Solanum lycopersicum A0A3Q7HWS9 Nucleoside diphosphate kinase

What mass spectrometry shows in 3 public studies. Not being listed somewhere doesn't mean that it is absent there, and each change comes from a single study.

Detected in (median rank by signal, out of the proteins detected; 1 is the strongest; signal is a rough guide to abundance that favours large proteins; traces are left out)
  leaf [#330 of 2100 (1 study)]
  stamen [#1300 of 2100 (1 study)]

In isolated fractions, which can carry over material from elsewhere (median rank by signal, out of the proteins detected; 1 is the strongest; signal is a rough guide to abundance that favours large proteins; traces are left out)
  phloem exudate [#280 of 1900 (1 study)]